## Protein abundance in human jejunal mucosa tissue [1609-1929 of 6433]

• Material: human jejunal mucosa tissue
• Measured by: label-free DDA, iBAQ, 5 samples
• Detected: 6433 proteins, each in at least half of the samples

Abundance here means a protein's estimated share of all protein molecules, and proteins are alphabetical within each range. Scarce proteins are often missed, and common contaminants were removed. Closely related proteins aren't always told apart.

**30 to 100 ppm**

| symbol | description |
| --- | --- |
| AARS1 | Alanine--tRNA ligase, cytoplasmic |
| AARS2 | Alanine--tRNA ligase, mitochondrial |
| ACAT2 | Acetyl-CoA acetyltransferase, cytosolic |
| ACBD5 | Acyl-CoA-binding domain-containing protein 5 |
| ACOT11 | Acyl-coenzyme A thioesterase 11 |
| ACSF3 | Malonate--CoA ligase ACSF3, mitochondrial |
| ADD3 | Gamma-adducin |
| ADH6 | Alcohol dehydrogenase 6 |
| AGPAT3 | 1-acyl-sn-glycerol-3-phosphate acyltransferase gamma |
| Akr1d1 | Aldo-keto reductase family 1 member D1 |
| AKT1S1 | Proline-rich AKT1 substrate 1 |
| AMN | Protein amnionless |
| ANKS4B | Ankyrin repeat and SAM domain-containing protein 4B |
| AP1M2 | AP-1 complex subunit mu-2 |
| Ap2b1 | AP-2 complex subunit beta |
| ARFGAP3 | ADP-ribosylation factor GTPase-activating protein 3 |
| ARFIP1 | Arfaptin-1 |
| ARL2 | ADP-ribosylation factor-like protein 2 |
| ARL6IP1 | ADP-ribosylation factor-like protein 6-interacting protein 1 |
| ARSL | Arylsulfatase L |
| ASAH2 | Neutral ceramidase |
| ATG3 | Ubiquitin-like-conjugating enzyme ATG3 |
| ATP6V1E1 | V-type proton ATPase subunit E 1 |
| ATP6V1F | V-type proton ATPase subunit F |
| AUH | Methylglutaconyl-CoA hydratase, mitochondrial |
| AZGP1 | Zinc-alpha-2-glycoprotein |
| BCS1L | Mitochondrial chaperone BCS1 |
| Bet1 | BET1 homolog |
| BRK1 | Protein BRICK1 |
| BSG | Basigin |
| C19orf25 | UPF0449 protein C19orf25 |
| CACYBP | Calcyclin-binding protein |
| CALD1 | Caldesmon |
| CAMLG | Guided entry of tail-anchored proteins factor CAMLG |
| CASP3 | Caspase-3 |
| CASP7 | Caspase-7 |
| CCS | Copper chaperone for superoxide dismutase |
| CD47 | Leukocyte surface antigen CD47 |
| CD82 | CD82 antigen |
| CDC37 | Hsp90 co-chaperone Cdc37 |
| CDK5RAP3 | CDK5 regulatory subunit-associated protein 3 |
| CENPV | Centromere protein V |
| CERS2 | Ceramide synthase 2 |
| CHCHD7 | Coiled-coil-helix-coiled-coil-helix domain-containing protein 7 |
| CIAO2A | Cytosolic iron-sulfur assembly component 2A |
| CLDN15 | Claudin-15 |
| CLIC2 | Chloride intracellular channel protein 2 |
| CMAS | N-acylneuraminate cytidylyltransferase |
| CMPK2 | UMP-CMP kinase 2, mitochondrial |
| COL1A2 | Collagen alpha-2(I) chain |
| CORO2A | Coronin-2A |
| CPSF7 | Cleavage and polyadenylation specificity factor subunit 7 |
| CRIP2 | Cysteine-rich protein 2 |
| CRYAB | Alpha-crystallin B chain |
| CST3 | Cystatin-C |
| DDX6 | Probable ATP-dependent RNA helicase DDX6 |
| DECR2 | Peroxisomal 2,4-dienoyl-CoA reductase [(3E)-enoyl-CoA-producing] |
| DEK | Protein DEK |
| DHRS7B | Dehydrogenase/reductase SDR family member 7B |
| DHX15 | ATP-dependent RNA helicase DHX15 |
| DNAJB1 | DnaJ homolog subfamily B member 1 |
| DNM1L | Dynamin-1-like protein |
| DOHH | Deoxyhypusine hydroxylase |
| DSC2 | Desmocollin-2 |
| DUT | Deoxyuridine 5'-triphosphate nucleotidohydrolase, mitochondrial |
| DYNC1I2 | Cytoplasmic dynein 1 intermediate chain 2 |
| DYNC1LI2 | Cytoplasmic dynein 1 light intermediate chain 2 |
| DYNLT1 | Dynein light chain Tctex-type 1 |
| EEF1E1 | Eukaryotic translation elongation factor 1 epsilon-1 |
| EIF3C/EIF3CL | Eukaryotic translation initiation factor 3 subunit C |
| EIF3D | Eukaryotic translation initiation factor 3 subunit D |
| EIF4B | Eukaryotic translation initiation factor 4B |
| EIF4E | Eukaryotic translation initiation factor 4E |
| EIF4G1 | Eukaryotic translation initiation factor 4 gamma 1 |
| ELOC | Elongin-C |
| EML2 | Echinoderm microtubule-associated protein-like 2 |
| ENDOG | Endonuclease G, mitochondrial |
| ERICH4 | Glutamate-rich protein 4 |
| ERLIN1 | Erlin-1 |
| EXOSC4 | Exosome complex component RRP41 |
| FABP4 | Fatty acid-binding protein, adipocyte |
| FAHD2A/FAHD2B | Oxaloacetate tautomerase FAHD2A, mitochondrial |
| FAM114A1 | Protein NOXP20 |
| FBL | rRNA 2'-O-methyltransferase fibrillarin |
| FBXO2 | F-box only protein 2 |
| FBXO7 | F-box only protein 7 |
| FDX2 | Ferredoxin-2, mitochondrial |
| FKBP3 | Peptidyl-prolyl cis-trans isomerase FKBP3 |
| FKBP4 | Peptidyl-prolyl cis-trans isomerase FKBP4 |
| FN1 | Fibronectin |
| FUOM | Fucose mutarotase |
| FUT3 | 3-galactosyl-N-acetylglucosaminide 4-alpha-L-fucosyltransferase FUT3 |
| GADD45GIP1 | Large ribosomal subunit protein mL64 |
| GAR1 | H/ACA ribonucleoprotein complex subunit 1 |
| GART | Trifunctional purine biosynthetic protein adenosine-3 |
| GCA | Grancalcin |
| GCDH | Glutaryl-CoA dehydrogenase, mitochondrial |
| GCHFR | GTP cyclohydrolase 1 feedback regulatory protein |
| GET3 | ATPase GET3 |
| GFM1 | Elongation factor G, mitochondrial |
| GGT1 | Glutathione hydrolase 1 proenzyme |
| GGT6 | Glutathione hydrolase 6 |
| GLA | Alpha-galactosidase A |
| GLB1 | Beta-galactosidase |
| GLMP | Glycosylated lysosomal membrane protein |
| GNA13 | Guanine nucleotide-binding protein subunit alpha-13 |
| GNPNAT1 | Glucosamine 6-phosphate N-acetyltransferase |
| GON7 | EKC/KEOPS complex subunit GON7 |
| GPX2 | Glutathione peroxidase 2 |
| GSDMB | Gasdermin-B |
| GUSB | Beta-glucuronidase |
| GYG1 | Glycogenin-1 |
| HACD2 | Very-long-chain (3R)-3-hydroxyacyl-CoA dehydratase 2 |
| HAGH | Hydroxyacylglutathione hydrolase, mitochondrial |
| HDLBP | Vigilin |
| HGH1 | Protein HGH1 homolog |
| HLA-G | HLA class I histocompatibility antigen, alpha chain G |
| HMGB3 | High mobility group protein B3 |
| HS1BP3 | HCLS1-binding protein 3 |
| IARS1 | Isoleucine--tRNA ligase, cytoplasmic |
| IARS2 | Isoleucine--tRNA ligase, mitochondrial |
| IFI35 | Interferon-induced 35 kDa protein |
| IFITM3 | Interferon-induced transmembrane protein 3 |
| IGHV3-9 | Immunoglobulin heavy variable 3-9 |
| IGHV4-59/IGHV4-38-2/IGHV4-30-4/… | Immunoglobulin heavy variable 4-59 |
| IGKV2-24/IGKV2D-24 | Immunoglobulin kappa variable 2-24 |
| IPO5 | Importin-5 |
| IRGQ | Immunity-related GTPase family Q protein |
| JAGN1 | Protein jagunal homolog 1 |
| KIAA2013 | Uncharacterized protein KIAA2013 |
| LAMB3 | Laminin subunit beta-3 |
| LAMTOR3 | Ragulator complex protein LAMTOR3 |
| LBR | Delta(14)-sterol reductase LBR |
| LEMD2 | LEM domain-containing protein 2 |
| LIMA1 | LIM domain and actin-binding protein 1 |
| LMAN1 | Protein ERGIC-53 |
| LMNB2 | Lamin-B2 |
| LSM2 | U6 snRNA-associated Sm-like protein LSm2 |
| LSS | Lanosterol synthase |
| LXN | Latexin |
| LYN | Tyrosine-protein kinase Lyn |
| MAIP1 | m-AAA protease-interacting protein 1, mitochondrial |
| MAP4 | Microtubule-associated protein 4 |
| MARS1 | Methionine--tRNA ligase, cytoplasmic |
| MICAL1 | [F-actin]-monooxygenase MICAL1 |
| MMGT1 | ER membrane protein complex subunit 5 |
| MPV17L2 | Mpv17-like protein 2 |
| MRPL1 | Large ribosomal subunit protein uL1m |
| MRPL11 | Large ribosomal subunit protein uL11m |
| MRPL17 | Large ribosomal subunit protein bL17m |
| MRPL4 | Large ribosomal subunit protein uL4m |
| MRPL41 | Large ribosomal subunit protein mL41 |
| MRPL44 | Large ribosomal subunit protein mL44 |
| MRPL53 | Large ribosomal subunit protein mL53 |
| MRPL55 | Large ribosomal subunit protein mL55 |
| MRPS2 | Small ribosomal subunit protein uS2m |
| MRPS21 | Small ribosomal subunit protein bS21m |
| MSMO1 | Methylsterol monooxygenase 1 |
| MT-ND2 | NADH-ubiquinone oxidoreductase chain 2 |
| MTAP | S-methyl-5'-thioadenosine phosphorylase |
| MTCH1 | Mitochondrial carrier homolog 1 |
| MTDH | Protein LYRIC |
| MTFP1 | Mitochondrial fission process protein 1 |
| MYCBP | c-Myc-binding protein |
| MYO7B | Unconventional myosin-VIIb |
| NAGK | N-acetyl-D-glucosamine kinase |
| NAP1L1 | Nucleosome assembly protein 1-like 1 |
| NAT2 | Arylamine N-acetyltransferase 2 |
| NDRG3 | Protein NDRG3 |
| NDUFB10 | NADH dehydrogenase [ubiquinone] 1 beta subcomplex subunit 10 |
| NDUFS4 | NADH dehydrogenase [ubiquinone] iron-sulfur protein 4, mitochondrial |
| NDUFS6 | NADH dehydrogenase [ubiquinone] iron-sulfur protein 6, mitochondrial |
| NFU1 | NFU1 iron-sulfur cluster scaffold homolog, mitochondrial |
| NHERF4 | Na(+)/H(+) exchange regulatory cofactor NHE-RF4 |
| NIBAN2 | Protein Niban 2 |
| NOP56 | Nucleolar protein 56 |
| NPTN | Neuroplastin |
| NQO1 | NAD(P)H dehydrogenase [quinone] 1 |
| NSF | Vesicle-fusing ATPase |
| NT5DC1 | 5'-nucleotidase domain-containing protein 1 |
| NUCB1 | Nucleobindin-1 |
| NUP62 | Nuclear pore glycoprotein p62 |
| OSGEP | tRNA N6-adenosine threonylcarbamoyltransferase |
| OVCA2 | Esterase OVCA2 |
| OXSR1 | Serine/threonine-protein kinase OSR1 |
| PARP1 | Poly [ADP-ribose] polymerase 1 |
| PCMT1 | Protein-L-isoaspartate(D-aspartate) O-methyltransferase |
| PCYT1A | Choline-phosphate cytidylyltransferase A |
| PCYT2 | Ethanolamine-phosphate cytidylyltransferase |
| PDCD5 | Programmed cell death protein 5 |
| PDK3 | [Pyruvate dehydrogenase (acetyl-transferring)] kinase isozyme 3, mitochondrial |
| PEX11B | Peroxisomal membrane protein 11B |
| PFDN5 | Prefoldin subunit 5 |
| Pfdn6 | Prefoldin subunit 6 |
| PFKFB2 | 6-phosphofructo-2-kinase/fructose-2,6-bisphosphatase 2 |
| PGAM5 | Serine/threonine-protein phosphatase PGAM5, mitochondrial |
| PHGDH | D-3-phosphoglycerate dehydrogenase |
| PKP2 | Plakophilin-2 |
| PLOD3 | Multifunctional procollagen lysine hydroxylase and glycosyltransferase LH3 |
| PML | Protein PML |
| PNPO | Pyridoxine-5'-phosphate oxidase |
| POLR1C | DNA-directed RNA polymerases I and III subunit RPAC1 |
| Ppp1cc | Serine/threonine-protein phosphatase PP1-gamma catalytic subunit |
| Ppp2r2a | Serine/threonine-protein phosphatase 2A 55 kDa regulatory subunit B alpha isoform |
| Ppp3r1 | Calcineurin subunit B type 1 |
| PRKAA1 | 5'-AMP-activated protein kinase catalytic subunit alpha-1 |
| PRKAG1 | 5'-AMP-activated protein kinase subunit gamma-1 |
| Prmt1 | Protein arginine N-methyltransferase 1 |
| PRPH | Peripherin |
| PRXL2B | Prostamide/prostaglandin F synthase |
| PSMD11 | 26S proteasome non-ATPase regulatory subunit 11 |
| PSMD3 | 26S proteasome non-ATPase regulatory subunit 3 |
| PSMD6 | 26S proteasome non-ATPase regulatory subunit 6 |
| Psme3 | Proteasome activator complex subunit 3 |
| PSPC1 | Paraspeckle component 1 |
| PTER | N-acetyltaurine hydrolase |
| PTGES2 | Prostaglandin E synthase 2 |
| PTRH1 | Peptidyl-tRNA hydrolase |
| PTRHD1 | Putative peptidyl-tRNA hydrolase PTRHD1 |
| PXMP2 | Peroxisomal membrane protein 2 |
| PYCR3 | Pyrroline-5-carboxylate reductase 3 |
| PYGB | Glycogen phosphorylase, brain form |
| PYM1 | Partner of Y14 and mago |
| PYURF | Protein preY, mitochondrial |
| RAB25 | Ras-related protein Rab-25 |
| RAB4B | Ras-related protein Rab-4B |
| RAB5A | Ras-related protein Rab-5A |
| RAB8B | Ras-related protein Rab-8B |
| RABGGTA | Geranylgeranyl transferase type-2 subunit alpha |
| RALB | Ras-related protein Ral-B |
| RCC1 | Regulator of chromosome condensation |
| RDH14 | Retinol dehydrogenase 14 |
| REEP5 | Receptor expression-enhancing protein 5 |
| Rhoa | Transforming protein RhoA |
| RIC8A | Chaperone Ric-8A |
| RNASEH2C | Ribonuclease H2 subunit C |
| RNF170 | E3 ubiquitin-protein ligase RNF170 |
| Rnps1 | RNA-binding protein with serine-rich domain 1 |
| Rpl19 | Large ribosomal subunit protein eL19 |
| Rpl31 | Large ribosomal subunit protein eL31 |
| Rpl37a | Large ribosomal subunit protein eL43 |
| Rps15 | Small ribosomal subunit protein uS19 |
| RSL1D1 | Ribosomal L1 domain-containing protein 1 |
| RTCA | RNA 3'-terminal phosphate cyclase |
| RTN4 | Reticulon-4 |
| S100A9 | Protein S100-A9 |
| SACM1L | Phosphatidylinositol-3-phosphatase SAC1 |
| SAFB | Scaffold attachment factor B1 |
| SAR1A | Small COPII coat GTPase SAR1A |
| SARNP | SAP domain-containing ribonucleoprotein |
| SCAMP2 | Secretory carrier-associated membrane protein 2 |
| SCCPDH | Saccharopine dehydrogenase-like oxidoreductase |
| SCFD1 | Sec1 family domain-containing protein 1 |
| SEC14L2 | SEC14-like protein 2 |
| SELENOF | Selenoprotein F |
| SEPHS1 | Selenide, water dikinase 1 |
| SERPINH1 | Serpin H1 |
| SF1 | Splicing factor 1 |
| SF3A1 | Splicing factor 3A subunit 1 |
| SGSH | N-sulphoglucosamine sulphohydrolase |
| SH3BP1 | SH3 domain-binding protein 1 |
| SH3GLB1 | Endophilin-B1 |
| SKIC8 | Superkiller complex protein 8 |
| Skp1 | S-phase kinase-associated protein 1 |
| SLC12A2 | Solute carrier family 12 member 2 |
| SLC35A4 | SLC35A4 upstream open reading frame protein |
| SLC3A1 | Amino acid transporter heavy chain SLC3A1 |
| SLC46A1 | Proton-coupled folate transporter |
| SNAP23 | Synaptosomal-associated protein 23 |
| SNRNP200 | U5 small nuclear ribonucleoprotein 200 kDa helicase |
| SNX3 | Sorting nexin-3 |
| SPCS2 | Signal peptidase complex subunit 2 |
| SPINT1 | Kunitz-type protease inhibitor 1 |
| SRSF6 | Serine/arginine-rich splicing factor 6 |
| STARD10 | START domain-containing protein 10 |
| STAT1 | Signal transducer and activator of transcription 1-alpha/beta |
| Stat3 | Signal transducer and activator of transcription 3 |
| STT3B | Dolichyl-diphosphooligosaccharide--protein glycosyltransferase subunit STT3B |
| STX16 | Syntaxin-16 |
| SYS1 | Protein SYS1 homolog |
| TAP2 | Antigen peptide transporter 2 |
| TARS2 | Threonine--tRNA ligase, mitochondrial |
| TCEA1 | Transcription elongation factor A protein 1 |
| TFRC | Transferrin receptor protein 1 |
| TIMM23/TIMM23B | Mitochondrial import inner membrane translocase subunit Tim23 |
| TIMM29 | Mitochondrial import inner membrane translocase subunit Tim29 |
| TIMM44 | Mitochondrial import inner membrane translocase subunit TIM44 |
| TMED1 | Transmembrane emp24 domain-containing protein 1 |
| TMEM263 | Transmembrane protein 263 |
| TMEM43 | Transmembrane protein 43 |
| TNIK | TRAF2 and NCK-interacting protein kinase |
| TOMM70 | Mitochondrial import receptor subunit TOM70 |
| TOP1 | DNA topoisomerase 1 |
| TPPP3 | Tubulin polymerization-promoting protein family member 3 |
| Tra2a | Transformer-2 protein homolog alpha |
| TRIR | Telomerase RNA component interacting RNase |
| TRPM4 | Transient receptor potential cation channel subfamily M member 4 |
| TSG101 | Tumor susceptibility gene 101 protein |
| TSPAN15 | Tetraspanin-15 |
| TSTD1 | Thiosulfate:glutathione sulfurtransferase |
| TUBA1C | Tubulin alpha-1C chain |
| TUBB6 | Tubulin beta-6 chain |
| TWF2 | Twinfilin-2 |
| UBA5 | Ubiquitin-like modifier-activating enzyme 5 |
| UCHL1 | Ubiquitin carboxyl-terminal hydrolase isozyme L1 |
| URM1 | Ubiquitin-related modifier 1 |
| UROD | Uroporphyrinogen decarboxylase |
| USH1C | Harmonin |
| VASP | Vasodilator-stimulated phosphoprotein |
| VILL | Villin-like protein |
| VKORC1 | Vitamin K epoxide reductase complex subunit 1 |
| VMP1 | Vacuole membrane protein 1 |
| VPS25 | Vacuolar protein-sorting-associated protein 25 |
| VPS26A | Vacuolar protein sorting-associated protein 26A |
| VPS28 | Vacuolar protein sorting-associated protein 28 homolog |
| YIF1A | Protein YIF1A |
| ZFPL1 | Zinc finger protein-like 1 |
| ZNF705B/ZNF705D | Zinc finger protein 705B |
| ZNRD2 | Protein ZNRD2 |
| ZWILCH | Protein zwilch homolog |
| ZYX | Zyxin |